Metabolites measured in Synechococcus elongatus PCC 11801 cells

Synechococcus elongatus PCC 11801 is a fast-growing cyanobacterium isolated outside the usual model strains. Cultures were grown in shake flasks under continuous high light and harvested in exponential growth, and the cells were quenched in methanol and extracted with methanol–chloroform–water. Polar metabolites were measured by negative-mode liquid chromatography–mass spectrometry against a co-injected extract of the same strain fully labelled with carbon-13, which serves as an internal standard for each compound.

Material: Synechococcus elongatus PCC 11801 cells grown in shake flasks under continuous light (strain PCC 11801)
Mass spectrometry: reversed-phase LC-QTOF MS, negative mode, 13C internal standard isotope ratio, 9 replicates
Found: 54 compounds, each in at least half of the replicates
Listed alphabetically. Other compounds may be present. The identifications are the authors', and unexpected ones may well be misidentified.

2-Aminoadipic acid; 3-Aminoisobutyric acid; 3-Phosphoglyceric acid; ADP; ADP-glucose; ADP-ribose 1'',2''-cyclic phosphate; AMP; Aspartic acid; ATP.
CDP; Citric acid; CMP; dTDP-rhamnose; dTMP; Fructose 1,6-bisphosphate; Fructose 6-phosphate; gamma-Glutamylalanine; gamma-Glutamylisoleucine.
gamma-Glutamylleucine; gamma-Glutamylmethionine; gamma-Glutamylphenylalanine; gamma-Glutamyltryptophan; gamma-Glutamyltyrosine: detected in 5 of 9; gamma-Glutamylvaline; GDP; GDP-fucose; GDP-mannose.
Glucose 6-phosphate; Glutamic acid; Glutamine; Glutamyl-glutamic acid; Glutathione disulfide; Glycerol 3-phosphate; GMP; GTP; IMP.
N-Acetylglucosamine 6-phosphate or 6-Phosphogluconic acid; N-Acetylglutamic acid; NADP+; Phosphoenolpyruvic acid; Pyroglutamic acid; Ribulose 1,5-bisphosphate; Sedoheptulose 1,7-bisphosphate; Sedoheptulose 7-phosphate; Succinic acid.
Sucrose: detected in 6 of 9; Sucrose 6-phosphate; UDP; UDP-glucose; UDP-glucuronic acid; UDP-N-acetylglucosamine; UDP-xylose; UMP; XMP.

The panel covers Calvin–Benson cycle intermediates such as ribulose 1,5-bisphosphate, sedoheptulose 1,7-bisphosphate and 3-phosphoglyceric acid, together with nucleotides, nucleotide sugars used in cell-wall and glycogen synthesis, sucrose and its phosphate, and a series of gamma-glutamyl dipeptides. One feature could not be resolved between N-acetylglucosamine 6-phosphate and 6-phosphogluconic acid.